== Cer 18:0;O/20:0 ==

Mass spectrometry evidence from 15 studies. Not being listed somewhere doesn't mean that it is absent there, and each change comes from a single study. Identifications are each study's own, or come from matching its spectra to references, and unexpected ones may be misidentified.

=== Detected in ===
  liver (Mus musculus); 4 studies
  blood plasma (Mus musculus); 3 studies
  blood plasma (Homo sapiens); 2 studies
  liver (Homo sapiens); 1 study
  urine (Homo sapiens); 1 study
  subcutaneous adipose tissue (Homo sapiens); 1 study
  visceral adipose tissue (Homo sapiens); 1 study
  brain organoids (Homo sapiens); 1 study
  aortic valve (Homo sapiens); 1 study
  retina (Mus musculus); 1 study
  choroid/RPE (Mus musculus); 1 study
  paw skin (Mus musculus); 1 study
  heart ventricle (Mus musculus); 1 study
  CD8+ T cells (Mus musculus); 1 study
  bone marrow-derived macrophages (Mus musculus); 1 study

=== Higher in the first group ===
  fibrotic vs mildly diseased section [tricuspid aortic valve tissue from female patients with fibro-calcific aortic valve disease]: 9.6× (n=6)
  calcific vs mildly diseased section [tricuspid aortic valve tissue from female patients with fibro-calcific aortic valve disease]: 10× (n=6)
  calcific vs mildly diseased section [tricuspid aortic valve tissue from male patients with fibro-calcific aortic valve disease]: 3.1× (n=8)
  calcific vs mildly diseased section [bicuspid aortic valve tissue from female patients with fibro-calcific aortic valve disease]: 6.8× (n=4)
  calcific vs mildly diseased section [bicuspid aortic valve tissue from male patients with fibro-calcific aortic valve disease]: 8.8× (n=4)
  serine/glycine-depleted diet vs control diet, in wild-type mice [blood plasma of adult male C57BL/6J mice]: 3.7× (n=5)
  streptozotocin-induced diabetes (16 weeks) vs non-diabetic vehicle [blood plasma of adult male FVB/NJ mice]: 1.8× (n=6)
  phosphoethanolamine (5 days) vs control medium [activated OT-I CD8+ T cells from mice expanded in culture]: 1.5× (n=5)
  serine/glycine-depleted diet vs control diet, in wild-type mice [choroid/RPE (back of eye) of adult male C57BL/6J mice]: 3.6× (n=5)
  serine/glycine-depleted diet vs control diet, in PHGDH heterozygous mice [choroid/RPE (back of eye) of adult male C57BL/6J mice]: 3.3× (n=5)
  high fat diet vs low fat diet, both with vehicle [liver of adult male C57BL/6J mice]: 1.9× (n=12)
  serine/glycine-free high fat diet vs high fat diet, both with vehicle [liver of adult male C57BL/6J mice]: 2.2× (n=12)
  serine/glycine-free vs control low fat diet, both with vehicle [liver of adult male C57BL/6J mice]: 3× (n=10)
  high fat diet vs low fat diet, both with vehicle [liver of adult male C57BL/6J mice]: 2.8× (n=10)
  serine/glycine-free vs complete high fat diet, both with vehicle [paw skin of adult male C57BL/6J mice]: 1.8× (n=12)
  serine/glycine-depleted diet vs control diet [paw skin of aged male C57BL/6J mice]: 1.9× (n=5)
  serine/glycine-depleted diet vs control diet, in wild-type mice [retina of adult male C57BL/6J mice]: 2.7× (n=5)
  serine/glycine-depleted diet vs control diet, in PHGDH heterozygous mice [retina of adult male C57BL/6J mice]: 2.6× (n=5)

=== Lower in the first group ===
  cirrhosis vs normal liver histology [blood plasma from adult patients undergoing surgery]: 2× (n=20)
  switch to serine-supplemented diet vs continued serine/glycine-depleted diet [plasma of aged male C57BL/6J mice]: 16× (n=5)
  LPS plus IFNγ vs untreated [bone marrow-derived macrophages from mice]: 1.9× (n=4)
  serine-supplemented diet vs continued serine/glycine-depleted diet [choroid/RPE (back of the eye) of aged male C57BL/6J mice]: 6.1× (n=4)
  control diet vs continued serine/glycine-depleted diet [choroid/RPE (back of the eye) of aged male C57BL/6J mice]: 2.6× (n=4)
  cirrhosis vs normal liver [liver biopsies from human patients]: 1.8× (n=20)
  serine supplemented diet vs control diet [liver of 14-week-old male BKS-db/db mice]: 2× (n=8)
  myriocin vs no myriocin, both on cis unsaturated high-fat diet [liver of Ldlr-/- mice fed a high-fat diet]: 1.9× (n=9)
  myriocin vs no myriocin, both on trans unsaturated high-fat diet [liver of Ldlr-/- mice fed a high-fat diet]: 2.5× (n=9)
  serine-supplemented diet vs control diet after serine/glycine-depleted diet [paw skin of aged male C57BL/6J mice]: 1.9× (n=5)
  switch to control diet vs continued serine/glycine-depleted diet [paw skin of aged male C57BL/6J mice]: 1.8× (n=5)
  serine-supplemented diet vs continued serine/glycine-depleted diet [retina of aged male C57BL/6J mice]: 4.9× (n=5)
  control diet vs continued serine/glycine-depleted diet [retina of aged male C57BL/6J mice]: 1.8× (n=5)